# Metaproteome of a human fecal sample: host and gut bacterial proteins (rows 1–196 of 787)

A single stool sample from a healthy volunteer was snap-frozen and homogenized, and its proteins were extracted in sequence with DNA and RNA from the same material. The peptides were matched against proteins predicted from short-read, long-read and hybrid assemblies of the sample's own metagenome, combined with the human reference proteome. Stool yields both microbial proteins and host proteins shed into the gut lumen, such as digestive enzymes, mucus components and secretory antibodies.

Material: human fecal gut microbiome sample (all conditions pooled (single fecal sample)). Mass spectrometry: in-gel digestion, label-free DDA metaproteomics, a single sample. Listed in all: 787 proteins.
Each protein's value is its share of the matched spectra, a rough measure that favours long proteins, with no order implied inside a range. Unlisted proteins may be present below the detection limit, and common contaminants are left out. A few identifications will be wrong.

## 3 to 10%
{"gene_name": "CTRC", "accession": "Q99895", "protein": "Chymotrypsin-C"}

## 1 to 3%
{"gene_name": "AMY2A", "protein_id": "P04746", "name": "Pancreatic alpha-amylase", "matched_species": "Homo sapiens"}
{"gene_name": "CELA3A", "protein_id": "P09093", "name": "Chymotrypsin-like elastase family member 3A", "matched_species": "Homo sapiens"}
{"gene_name": "FCGBP", "protein_id": "Q9Y6R7", "name": "IgGFc-binding protein", "matched_species": "Homo sapiens"}
{"gene_name": "tufA", "protein_id": "A0A0P0LKW7", "name": "Elongation factor Tu", "matched_species": "Phocaeicola vulgatus"}

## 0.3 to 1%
{"gene": "ALPI", "accession": "P09923", "protein_name": "Intestinal-type alkaline phosphatase", "matched_species": "Homo sapiens"}
{"gene": "BHV79_01125", "accession": "A0A1Q6IHB2", "protein_name": "Cell surface protein", "matched_species": "Bacteroides uniformis"}
{"gene": "BULFYP32_03248", "accession": "A0A6N2WBR6", "protein_name": "PL29 family lyase N-terminal domain-containing protein", "matched_species": "Bacteroides uniformis"}
{"gene": "BvMPK_0985", "accession": "A0A0N7J6X7", "protein_name": "succinate dehydrogenase", "matched_species": "Phocaeicola vulgatus"}
{"gene": "C7J97_10110", "accession": "A0A367G370", "protein_name": "ABC transporter ATP-binding protein", "matched_species": "Faecalibacterium prausnitzii"}
{"gene": "CDHR2", "accession": "Q9BYE9", "protein_name": "Cadherin-related family member 2", "matched_species": "Homo sapiens"}
{"gene": "CEL", "accession": "P19835", "protein_name": "Bile salt-activated lipase", "matched_species": "Homo sapiens"}
{"gene": "CGS59_00695", "accession": "A0A2A7B1A0", "protein_name": "Pyruvate, phosphate dikinase", "matched_species": "Faecalibacterium prausnitzii"}
{"gene": "CLCA1", "accession": "A8K7I4", "protein_name": "Calcium-activated chloride channel regulator 1", "matched_species": "Homo sapiens"}
{"gene": "cooS1", "accession": "A0A564WUH1", "protein_name": "Carbon monoxide dehydrogenase", "matched_species": "Blautia wexlerae"}
{"gene": "CTRB2", "accession": "Q6GPI1", "protein_name": "Chymotrypsinogen B2", "matched_species": "Homo sapiens"}
{"gene": "DPP4", "accession": "P27487", "protein_name": "Dipeptidyl peptidase 4", "matched_species": "Homo sapiens"}
{"gene": "DW001_08475", "accession": "A0A0M6WEG7", "protein_name": "Acyl-CoA dehydrogenase", "matched_species": "Agathobacter rectalis"}
{"gene": "DXD95_03330", "accession": "A0A3E4EFZ2", "protein_name": "Acetyl-CoA acetyltransferase", "matched_species": "Agathobacter rectalis"}
{"gene": "ENPP7", "accession": "Q6UWV6", "protein_name": "Ectonucleotide pyrophosphatase/phosphodiesterase family member 7", "matched_species": "Homo sapiens"}
{"gene": "ERS417307_00275", "accession": "A0A173XP09", "protein_name": "TonB-dependent receptor", "matched_species": "Bacteroides uniformis"}
{"gene": "fadB2", "accession": "A0A173X2Z6", "protein_name": "3-hydroxybutyryl-CoA dehydrogenase", "matched_species": "Agathobacter rectalis"}
{"gene": "fda", "accession": "A0A0P0LFD2", "protein_name": "Fructose-bisphosphate aldolase", "matched_species": "Phocaeicola vulgatus"}
{"gene": "fhs", "accession": "A0A564WV88", "protein_name": "Formate--tetrahydrofolate ligase", "matched_species": "Blautia wexlerae"}
{"gene": "fucI", "accession": "A0A174DM11", "protein_name": "L-fucose isomerase", "matched_species": "Blautia wexlerae"}
{"gene": "fusA", "accession": "A0ABX2GSY3", "protein_name": "Elongation factor G", "matched_species": "Blautia wexlerae"}
{"gene": "fusA_1", "accession": "A0A173R206", "protein_name": "Elongation factor G", "matched_species": "Faecalibacterium prausnitzii"}
{"gene": "gap", "accession": "A0A329TPK5", "protein_name": "Glyceraldehyde-3-phosphate dehydrogenase", "matched_species": "Faecalibacterium prausnitzii"}
{"gene": "gap", "accession": "A0ABX2GLL9", "protein_name": "Glyceraldehyde-3-phosphate dehydrogenase", "matched_species": "Blautia wexlerae"}
{"gene": "gap", "accession": "A0A0M6WGU9", "protein_name": "Glyceraldehyde-3-phosphate dehydrogenase", "matched_species": "Agathobacter rectalis"}
{"gene": "gap", "accession": "A0A0P0M490", "protein_name": "Glyceraldehyde-3-phosphate dehydrogenase", "matched_species": "Phocaeicola vulgatus"}
{"gene": "gdhA", "accession": "A0AAP3V9G0", "protein_name": "Glutamate dehydrogenase", "matched_species": "Agathobacter rectalis"}
{"gene": "groL", "accession": "A0A174AIZ9", "protein_name": "Chaperonin GroEL", "matched_species": "Blautia wexlerae"}
{"gene": "groL", "accession": "A0A2J4JRH9", "protein_name": "Chaperonin GroEL", "matched_species": "Faecalibacterium prausnitzii"}
{"gene": "IGHA1", "accession": "P01876", "protein_name": "Immunoglobulin heavy constant alpha 1", "matched_species": "Homo sapiens"}
{"gene": "IGKC", "accession": "P01834", "protein_name": "Immunoglobulin kappa constant", "matched_species": "Homo sapiens"}
{"gene": "ilvC", "accession": "A0A173S6G4", "protein_name": "Ketol-acid reductoisomerase (NADP(+))", "matched_species": "Agathobacter rectalis"}
{"gene": "ITLN2", "accession": "Q8WWU7", "protein_name": "Intelectin-2", "matched_species": "Homo sapiens"}
{"gene": "LD38_09160", "accession": "A0A2U2EH54", "protein_name": "Fucose isomerase", "matched_species": "Agathobacter rectalis"}
{"gene": "MEP1A", "accession": "Q16819", "protein_name": "Meprin A subunit alpha", "matched_species": "Homo sapiens"}
{"gene": "MGAM", "accession": "O43451", "protein_name": "Maltase-glucoamylase", "matched_species": "Homo sapiens"}
{"gene": "MUC2", "accession": "Q02817", "protein_name": "Mucin-2", "matched_species": "Homo sapiens"}
{"gene": "P0DOX2", "accession": "P0DOX2", "protein_name": "Immunoglobulin alpha-2 heavy chain", "matched_species": "Homo sapiens"}
{"gene": "pckA", "accession": "A0A564SWW9", "protein_name": "Phosphoenolpyruvate carboxykinase (ATP)", "matched_species": "Faecalibacterium prausnitzii"}
{"gene": "pckA", "accession": "A0A7J5GBS2", "protein_name": "Phosphoenolpyruvate carboxykinase (ATP)", "matched_species": "Phocaeicola vulgatus"}
{"gene": "pgk", "accession": "A0A329TRN9", "protein_name": "Phosphoglycerate kinase", "matched_species": "Faecalibacterium prausnitzii"}
{"gene": "PIGR", "accession": "P01833", "protein_name": "Polymeric immunoglobulin receptor", "matched_species": "Homo sapiens"}
{"gene": "PNLIP", "accession": "P16233", "protein_name": "Pancreatic triacylglycerol lipase", "matched_species": "Homo sapiens"}
{"gene": "porA", "accession": "A0A173X7K0", "protein_name": "Pyruvate:ferredoxin oxidoreductase", "matched_species": "Blautia wexlerae"}
{"gene": "porA", "accession": "A0A173V2J8", "protein_name": "Pyruvate:ferredoxin oxidoreductase", "matched_species": "Faecalibacterium prausnitzii"}
{"gene": "ppdK", "accession": "A0A174P4Q5", "protein_name": "Pyruvate, phosphate dikinase", "matched_species": "Blautia wexlerae"}
{"gene": "rplE", "accession": "A0ABX2GNW9", "protein_name": "50S ribosomal protein L5", "matched_species": "Blautia wexlerae"}
{"gene": "SERPINA1", "accession": "P01009", "protein_name": "Alpha-1-antitrypsin", "matched_species": "Homo sapiens"}
{"gene": "thlA", "accession": "A0A173R2N2", "protein_name": "Acetyl-CoA acetyltransferase", "matched_species": "Faecalibacterium prausnitzii"}
{"gene": "tuf", "accession": "A0A2A7AE03", "protein_name": "Elongation factor Tu", "matched_species": "Faecalibacterium prausnitzii"}
{"gene": "tuf", "accession": "A0ABX2GQZ2", "protein_name": "Elongation factor Tu", "matched_species": "Blautia wexlerae"}
{"gene": "tuf", "accession": "A0A174MB25", "protein_name": "Elongation factor Tu", "matched_species": "Agathobacter rectalis"}

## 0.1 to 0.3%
{"symbol": "ACE", "accession": "P12821", "name": "Angiotensin-converting enzyme", "matched_species": "Homo sapiens"}
{"symbol": "ackA", "accession": "A0A329U974", "name": "Acetate kinase", "matched_species": "Faecalibacterium prausnitzii"}
{"symbol": "ackA", "accession": "A0A174PD18", "name": "Acetate kinase", "matched_species": "Blautia wexlerae"}
{"symbol": "ACTG1", "accession": "P63261", "name": "Actin, cytoplasmic 2", "matched_species": "Homo sapiens"}
{"symbol": "adhE", "accession": "A0A0M6WMQ0", "name": "Aldehyde-alcohol dehydrogenase", "matched_species": "Agathobacter rectalis"}
{"symbol": "algC", "accession": "A0A174IGP6", "name": "Phosphoglucomutase/phosphomannomutase", "matched_species": "Phocaeicola vulgatus"}
{"symbol": "ANACAC_00253", "accession": "B0M9N1", "name": "Acyl-CoA dehydrogenase, C-terminal domain protein", "matched_species": "Anaerostipes caccae"}
{"symbol": "ANXA2", "accession": "P07355", "name": "Annexin A2", "matched_species": "Homo sapiens"}
{"symbol": "araA", "accession": "A0A173Y5B4", "name": "L-arabinose isomerase", "matched_species": "Blautia wexlerae"}
{"symbol": "ASAH2", "accession": "Q9NR71", "name": "Neutral ceramidase", "matched_species": "Homo sapiens"}
{"symbol": "asd", "accession": "A0A0M6WL67", "name": "Aspartate-semialdehyde dehydrogenase", "matched_species": "Agathobacter rectalis"}
{"symbol": "atpD_2", "accession": "A0A173V341", "name": "ATP synthase subunit beta", "matched_species": "Faecalibacterium prausnitzii"}
{"symbol": "BHV80_20000", "accession": "A0A0P0M2H5", "name": "NifU-related domain containing protein", "matched_species": "Phocaeicola vulgatus"}
{"symbol": "BvMPK_2263", "accession": "A0A0P0M2N7", "name": "Hsp20/alpha crystallin family protein", "matched_species": "Phocaeicola vulgatus"}
{"symbol": "BWLFYP14_02105", "accession": "A0A174MMH6", "name": "Fucose isomerase", "matched_species": "Blautia wexlerae"}
{"symbol": "BWLFYP14_02451", "accession": "A0A174JIM0", "name": "CO-methylating acetyl-CoA synthase", "matched_species": "Blautia wexlerae"}
{"symbol": "C4N21_00980", "accession": "A0A2A7A592", "name": "Electron transfer flavoprotein small subunit", "matched_species": "Faecalibacterium prausnitzii"}
{"symbol": "C4N21_00985", "accession": "A0A173R2P6", "name": "Acyl-CoA dehydrogenase", "matched_species": "Faecalibacterium prausnitzii"}
{"symbol": "C4N21_08295", "accession": "A0A173SW45", "name": "GGGtGRT protein", "matched_species": "Faecalibacterium prausnitzii"}
{"symbol": "C4N22_05145", "accession": "A0A329UGV1", "name": "short-chain-enoyl-CoA hydratase", "matched_species": "Faecalibacterium prausnitzii"}
{"symbol": "C4N22_06105", "accession": "A0A2J4JP39", "name": "30S ribosomal protein S3", "matched_species": "Faecalibacterium prausnitzii"}
{"symbol": "C4N24_12770", "accession": "A0A329TZ27", "name": "Phosphoglucomutase", "matched_species": "Faecalibacterium prausnitzii"}
{"symbol": "C4N26_08405", "accession": "A0A329TXC9", "name": "Bifunctional metallophosphatase/5'-nucleotidase", "matched_species": "Faecalibacterium prausnitzii"}
{"symbol": "carB_1", "accession": "A0A173XUD5", "name": "Carbamoyl-phosphate synthase (Glutamine-hydrolyzing) large subunit", "matched_species": "Phocaeicola vulgatus"}
{"symbol": "CELA2A", "accession": "P08217", "name": "Chymotrypsin-like elastase family member 2A", "matched_species": "Homo sapiens"}
{"symbol": "CELA3B", "accession": "P08861", "name": "Chymotrypsin-like elastase family member 3B", "matched_species": "Homo sapiens"}
{"symbol": "CGS50_005530", "accession": "A0A2A6ZRK6", "name": "NIF system FeS cluster assembly NifU N-terminal domain-containing protein", "matched_species": "Faecalibacterium prausnitzii"}
{"symbol": "CGS50_006125", "accession": "A0A2J4JPJ1", "name": "SIS domain-containing protein", "matched_species": "Faecalibacterium prausnitzii"}
{"symbol": "CGS50_006535", "accession": "A0A2J4JP30", "name": "50S ribosomal protein L3", "matched_species": "Faecalibacterium prausnitzii"}
{"symbol": "CGS50_009535", "accession": "A0A2J4JNB9", "name": "Triose-phosphate isomerase", "matched_species": "Faecalibacterium prausnitzii"}
{"symbol": "CGS58_02540", "accession": "A0A2A7ATE4", "name": "Glutamate dehydrogenase", "matched_species": "Faecalibacterium prausnitzii"}
{"symbol": "CGS59_12440", "accession": "A0A2A7AV69", "name": "Electron transfer flavoprotein subunit alpha", "matched_species": "Faecalibacterium prausnitzii"}
{"symbol": "CGS59_12695", "accession": "A0A173QZU1", "name": "Methylmalonyl-CoA carboxyltransferase 5S subunit", "matched_species": "Faecalibacterium prausnitzii"}
{"symbol": "CHR60_02775", "accession": "A0A2A7B981", "name": "Elongation factor G", "matched_species": "Faecalibacterium prausnitzii"}
{"symbol": "CHR60_05130", "accession": "A0A2A7B707", "name": "ABC transporter substrate-binding protein", "matched_species": "Faecalibacterium prausnitzii"}
{"symbol": "CHR61_04580", "accession": "A0A2A7AEH8", "name": "Sugar kinase", "matched_species": "Faecalibacterium prausnitzii"}
{"symbol": "CHR61_08740", "accession": "A0A2A7BCD9", "name": "3-hydroxybutyryl-CoA dehydrogenase", "matched_species": "Faecalibacterium prausnitzii"}
{"symbol": "CLCA4", "accession": "Q14CN2", "name": "Calcium-activated chloride channel regulator 4", "matched_species": "Homo sapiens"}
{"symbol": "CPA1", "accession": "P15085", "name": "Carboxypeptidase A1", "matched_species": "Homo sapiens"}
{"symbol": "CPB1", "accession": "P15086", "name": "Carboxypeptidase B", "matched_species": "Homo sapiens"}
{"symbol": "CUZD1", "accession": "Q86UP6", "name": "CUB and zona pellucida-like domain-containing protein 1", "matched_species": "Homo sapiens"}
{"symbol": "DMBT1", "accession": "Q9UGM3", "name": "Scavenger receptor cysteine-rich domain-containing protein DMBT1", "matched_species": "Homo sapiens"}
{"symbol": "DW011_03920", "accession": "A0A415M5N5", "name": "Glycoside hydrolase family 97 protein", "matched_species": "Bacteroides thetaiotaomicron"}
{"symbol": "DW150_21860", "accession": "A0A415BFT0", "name": "SusC/RagA family TonB-linked outer membrane protein", "matched_species": "Phocaeicola vulgatus"}
{"symbol": "DW873_06170", "accession": "A0A3E5EQ61", "name": "Phospho-sugar mutase", "matched_species": "Bacteroides uniformis"}
{"symbol": "DW912_05045", "accession": "A0A413U602", "name": "Extracellular solute-binding protein", "matched_species": "Agathobacter rectalis"}
{"symbol": "DW975_12035", "accession": "A0A413PE40", "name": "NADH peroxidase", "matched_species": "Agathobacter rectalis"}
{"symbol": "DWY92_07620", "accession": "A0A412BDX9", "name": "Propionyl-CoA carboxylase beta chain", "matched_species": "Bacteroides uniformis"}
{"symbol": "DXC44_04260", "accession": "A0A174ESU8", "name": "Plasminogen binding protein", "matched_species": "Phocaeicola vulgatus"}
{"symbol": "DXD13_06745", "accession": "A0A3E4M0N5", "name": "GGGtGRT protein", "matched_species": "Agathobacter rectalis"}
{"symbol": "eno_2", "accession": "A0A174JL54", "name": "Enolase", "matched_species": "Bacteroides uniformis"}
{"symbol": "ERS852510_02095", "accession": "A0A174Q9J5", "name": "TonB-dependent receptor plug", "matched_species": "Bacteroides uniformis"}
{"symbol": "ERS852523_02822", "accession": "A0A174R5I5", "name": "Methylmalonyl-CoA carboxyltransferase 5S subunit", "matched_species": "Blautia wexlerae"}
{"symbol": "etfA", "accession": "A0A173UT43", "name": "Electron transfer flavoprotein large subunit", "matched_species": "Agathobacter rectalis"}
{"symbol": "etfB", "accession": "A0A0M6WD47", "name": "Electron transfer flavoprotein small subunit", "matched_species": "Agathobacter rectalis"}
{"symbol": "F9Z94_07045", "accession": "A0A7J5ME93", "name": "TonB-dependent receptor", "matched_species": "Phocaeicola vulgatus"}
{"symbol": "fba", "accession": "A0A564WNF2", "name": "Class II fructose-1,6-bisphosphate aldolase", "matched_species": "Blautia wexlerae"}
{"symbol": "fba", "accession": "A0A3E5ANJ2", "name": "Class II fructose-1,6-bisphosphate aldolase", "matched_species": "Agathobacter rectalis"}
{"symbol": "fba", "accession": "A0A173YS18", "name": "Fructose-1,6-bisphosphate aldolase, class II", "matched_species": "Faecalibacterium prausnitzii"}
{"symbol": "fda", "accession": "A0A139KI31", "name": "fructose-bisphosphate aldolase", "matched_species": "Bacteroides uniformis"}
{"symbol": "frlB", "accession": "A0A173UR49", "name": "Fructosamine deglycase frlB", "matched_species": "Faecalibacterium prausnitzii"}
{"symbol": "fsa", "accession": "A0A0M6WNF0", "name": "Probable transaldolase", "matched_species": "Agathobacter rectalis"}
{"symbol": "fumB", "accession": "A0A0P0LNN1", "name": "Fumarate hydratase class I", "matched_species": "Phocaeicola vulgatus"}
{"symbol": "fusA", "accession": "A0A3E4R1N6", "name": "Elongation factor G", "matched_species": "Bacteroides uniformis"}
{"symbol": "fusA_1", "accession": "A0A174ME42", "name": "Elongation factor G", "matched_species": "Bacteroides uniformis"}
{"symbol": "G4312_03590", "accession": "A0AAX0BLR7", "name": "Starch-binding protein", "matched_species": "Agathobacter rectalis"}
{"symbol": "galE", "accession": "A0A139K611", "name": "UDP-glucose 4-epimerase", "matched_species": "Bacteroides uniformis"}
{"symbol": "galK", "accession": "A0A415BT26", "name": "Galactokinase", "matched_species": "Phocaeicola vulgatus"}
{"symbol": "GAN59_09350", "accession": "A0A6I0SB14", "name": "Nucleotidyltransferase", "matched_species": "Bacteroides thetaiotaomicron"}
{"symbol": "GAPDH", "accession": "P04406", "name": "Glyceraldehyde-3-phosphate dehydrogenase", "matched_species": "Homo sapiens"}
{"symbol": "GAY12_16970", "accession": "A0A6I1AR84", "name": "Type VI secretion system contractile sheath protein TssC", "matched_species": "Phocaeicola vulgatus"}
{"symbol": "GAY17_04830", "accession": "A0A6I1A8T0", "name": "GGGtGRT protein", "matched_species": "Phocaeicola vulgatus"}
{"symbol": "gdhB", "accession": "A0A0P0M5R0", "name": "Glutamate dehydrogenase", "matched_species": "Phocaeicola vulgatus"}
{"symbol": "gdhB2", "accession": "A0A174RNZ0", "name": "Glutamate dehydrogenase", "matched_species": "Bacteroides uniformis"}
{"symbol": "glyA", "accession": "A0A0P0L7D9", "name": "Serine hydroxymethyltransferase", "matched_species": "Phocaeicola vulgatus"}
{"symbol": "GP2", "accession": "P55259", "name": "Pancreatic secretory granule membrane major glycoprotein GP2", "matched_species": "Homo sapiens"}
{"symbol": "groL", "accession": "A0A174HSW0", "name": "Chaperonin GroEL", "matched_species": "Agathobacter rectalis"}
{"symbol": "GT712_05165", "accession": "A0A6L8XT59", "name": "MBG domain-containing protein", "matched_species": "Blautia wexlerae"}
{"symbol": "GT712_09390", "accession": "A0A6L8XU90", "name": "Extracellular solute-binding protein", "matched_species": "Blautia wexlerae"}
{"symbol": "GT728_07865", "accession": "A0A6L8T2G5", "name": "Elongation factor G", "matched_species": "Blautia wexlerae"}
{"symbol": "guaB", "accession": "A0A0M6WPV8", "name": "Inosine-5'-monophosphate dehydrogenase", "matched_species": "Agathobacter rectalis"}
{"symbol": "hsp60", "accession": "Q3S602", "name": "Chaperonin GroEL", "matched_species": "Phocaeicola vulgatus"}
{"symbol": "IGHM", "accession": "P01871", "name": "Immunoglobulin heavy constant mu", "matched_species": "Homo sapiens"}
{"symbol": "ilvC", "accession": "A0ABX2GM12", "name": "Ketol-acid reductoisomerase", "matched_species": "Blautia wexlerae"}
{"symbol": "ITLN1", "accession": "Q8WWA0", "name": "Intelectin-1", "matched_species": "Homo sapiens"}
{"symbol": "JCHAIN", "accession": "P01591", "name": "Immunoglobulin J chain", "matched_species": "Homo sapiens"}
{"symbol": "kbaY", "accession": "A0A173TFQ8", "name": "Class II fructose-1,6-bisphosphate aldolase", "matched_species": "Faecalibacterium prausnitzii"}
{"symbol": "kbl", "accession": "A0A415BUL5", "name": "2-amino-3-ketobutyrate coenzyme A ligase", "matched_species": "Phocaeicola vulgatus"}
{"symbol": "LGALS3BP", "accession": "Q08380", "name": "Galectin-3-binding protein", "matched_species": "Homo sapiens"}
{"symbol": "mdh", "accession": "A0A0P0M5Q2", "name": "Malate dehydrogenase", "matched_species": "Phocaeicola vulgatus"}
{"symbol": "MEP1B", "accession": "Q16820", "name": "Meprin A subunit beta", "matched_species": "Homo sapiens"}
{"symbol": "mop_2", "accession": "A0A174MS00", "name": "Aldehyde oxidoreductase", "matched_species": "Blautia wexlerae"}
{"symbol": "nifJ", "accession": "A0A415BJJ7", "name": "Pyruvate:ferredoxin (Flavodoxin) oxidoreductase", "matched_species": "Phocaeicola vulgatus"}
{"symbol": "nifJ", "accession": "A0A3E5APZ5", "name": "Pyruvate:ferredoxin oxidoreductase", "matched_species": "Agathobacter rectalis"}
{"symbol": "pckA", "accession": "A0A2U2EKX2", "name": "Phosphoenolpyruvate carboxykinase (ATP)", "matched_species": "Agathobacter rectalis"}
{"symbol": "pckA", "accession": "A0A174AB59", "name": "Phosphoenolpyruvate carboxykinase (ATP)", "matched_species": "Blautia wexlerae"}
{"symbol": "pflB", "accession": "A0ABX2GJM3", "name": "Formate acetyltransferase", "matched_species": "Blautia wexlerae"}
{"symbol": "pfp", "accession": "A0A415BTT8", "name": "Pyrophosphate--fructose 6-phosphate 1-phosphotransferase", "matched_species": "Phocaeicola vulgatus"}
{"symbol": "pgi", "accession": "A0A173UWP0", "name": "Glucose-6-phosphate isomerase", "matched_species": "Agathobacter rectalis"}
{"symbol": "pgk", "accession": "A0A0P0LPD3", "name": "Phosphoglycerate kinase", "matched_species": "Phocaeicola vulgatus"}
{"symbol": "pgk", "accession": "A0A174K9E2", "name": "Phosphoglycerate kinase", "matched_species": "Blautia wexlerae"}
{"symbol": "pgk", "accession": "A0A3E4XAE7", "name": "Phosphoglycerate kinase", "matched_species": "Agathobacter rectalis"}
{"symbol": "pgk", "accession": "A0A3E5ESD7", "name": "Phosphoglycerate kinase", "matched_species": "Bacteroides uniformis"}
{"symbol": "por_1", "accession": "A0A564SC73", "name": "Pyruvate:ferredoxin oxidoreductase", "matched_species": "Faecalibacterium prausnitzii"}
{"symbol": "ppdK", "accession": "A0A0M6WKD1", "name": "Pyruvate, phosphate dikinase", "matched_species": "Agathobacter rectalis"}
{"symbol": "ppdK", "accession": "A0A174I2N3", "name": "Pyruvate, phosphate dikinase", "matched_species": "Bacteroides thetaiotaomicron"}
{"symbol": "PRSS2", "accession": "P07478", "name": "Trypsin-2", "matched_species": "Homo sapiens"}
{"symbol": "pta", "accession": "A0A329UJU8", "name": "Phosphate acetyltransferase", "matched_species": "Faecalibacterium prausnitzii"}
{"symbol": "rbr3B", "accession": "A0A329TYK0", "name": "NADH peroxidase", "matched_species": "Faecalibacterium prausnitzii"}
{"symbol": "rplA", "accession": "A0A415BPZ4", "name": "Large ribosomal subunit protein uL1", "matched_species": "Phocaeicola vulgatus"}
{"symbol": "rplA", "accession": "A0A329TNZ8", "name": "Large ribosomal subunit protein uL1", "matched_species": "Faecalibacterium prausnitzii"}
{"symbol": "rplA", "accession": "A0A413TZQ8", "name": "Large ribosomal subunit protein uL1", "matched_species": "Agathobacter rectalis"}
{"symbol": "rplC", "accession": "A0A0P0LCB1", "name": "Large ribosomal subunit protein uL3", "matched_species": "Phocaeicola vulgatus"}
{"symbol": "rplE", "accession": "A0A174AUX7", "name": "Large ribosomal subunit protein uL5", "matched_species": "Faecalibacterium prausnitzii"}
{"symbol": "rpoA", "accession": "A0ABX2GP26", "name": "DNA-directed RNA polymerase subunit alpha", "matched_species": "Blautia wexlerae"}
{"symbol": "rpoB", "accession": "A0A414HY84", "name": "DNA-directed RNA polymerase subunit beta", "matched_species": "Agathobacter rectalis"}
{"symbol": "rprY", "accession": "A0A0P0FLG5", "name": "DNA-binding response regulator", "matched_species": "Bacteroides thetaiotaomicron"}
{"symbol": "rpsA_2", "accession": "A0A174GJS4", "name": "30S ribosomal protein S1", "matched_species": "Blautia wexlerae"}
{"symbol": "rpsB", "accession": "A0AAW4UI99", "name": "Small ribosomal subunit protein uS2", "matched_species": "Agathobacter rectalis"}
{"symbol": "rpsB", "accession": "A0A2J4JR87", "name": "30S ribosomal protein S2", "matched_species": "Faecalibacterium prausnitzii"}
{"symbol": "rpsB", "accession": "A0A0P0LKH3", "name": "Small ribosomal subunit protein uS2", "matched_species": "Phocaeicola vulgatus"}
{"symbol": "rpsD", "accession": "A0A329USU8", "name": "Small ribosomal subunit protein uS4", "matched_species": "Faecalibacterium prausnitzii"}
{"symbol": "rpsE", "accession": "A0ABX2GR07", "name": "Small ribosomal subunit protein uS5", "matched_species": "Blautia wexlerae"}
{"symbol": "rpsE", "accession": "A0A0M6WB81", "name": "Small ribosomal subunit protein uS5", "matched_species": "Agathobacter rectalis"}
{"symbol": "SELENBP1", "accession": "Q13228", "name": "Methanethiol oxidase", "matched_species": "Homo sapiens"}
{"symbol": "SERPINA3", "accession": "P01011", "name": "Alpha-1-antichymotrypsin", "matched_species": "Homo sapiens"}
{"symbol": "SERPINB6", "accession": "P35237", "name": "Serpin B6", "matched_species": "Homo sapiens"}
{"symbol": "tpiA", "accession": "A0A174KDY0", "name": "Triosephosphate isomerase", "matched_species": "Blautia wexlerae"}
{"symbol": "tpiA", "accession": "A0A1Q6JNL4", "name": "Triosephosphate isomerase", "matched_species": "Phocaeicola vulgatus"}
{"symbol": "tsf", "accession": "A0A173RLZ6", "name": "Elongation factor Ts", "matched_species": "Agathobacter rectalis"}
{"symbol": "TTN", "accession": "Q8WZ42", "name": "Titin", "matched_species": "Homo sapiens"}
{"symbol": "tuf", "accession": "A0A0P0F9G7", "name": "Elongation factor Tu", "matched_species": "Bacteroides thetaiotaomicron"}
{"symbol": "ugpC", "accession": "A0A173SFJ1", "name": "sn-glycerol-3-phosphate import ATP-binding protein UgpC", "matched_species": "Agathobacter rectalis"}
{"symbol": "xpkA", "accession": "A0A174SY44", "name": "Probable phosphoketolase", "matched_species": "Blautia wexlerae"}
{"symbol": "XPNPEP2", "accession": "O43895", "name": "Xaa-Pro aminopeptidase 2", "matched_species": "Homo sapiens"}
{"symbol": "xylA", "accession": "A0A0P0M4U4", "name": "Xylose isomerase", "matched_species": "Phocaeicola vulgatus"}
{"symbol": "ypfD", "accession": "A0A173SFA1", "name": "4-hydroxy-3-methylbut-2-enyl diphosphate reductase", "matched_species": "Faecalibacterium prausnitzii"}
{"symbol": "ytfQ", "accession": "A0A174S7J2", "name": "ABC transporter periplasmic-binding protein YtfQ", "matched_species": "Blautia wexlerae"}
{"symbol": "ZG16", "accession": "O60844", "name": "Zymogen granule membrane protein 16", "matched_species": "Homo sapiens"}

The most abundant entries are human digestive enzymes secreted by the pancreas, including chymotrypsin C, pancreatic alpha-amylase, chymotrypsin-like elastase 3A and pancreatic lipase, along with proteins of the intestinal mucus layer and mucosal immunity such as IgGFc-binding protein, mucin-2, CLCA1, the polymeric immunoglobulin receptor and IgA heavy chain. The bacterial share is dominated by highly expressed housekeeping and fermentation proteins: elongation factors Tu and G, glyceraldehyde-3-phosphate dehydrogenase and pyruvate:ferredoxin oxidoreductase. Bacterial proteins are identified from sequences predicted from the sample's own metagenome, so the same function often appears several times, once for each of the closely related taxa that carry it. Values are each protein's share of the identified spectra, not absolute amounts.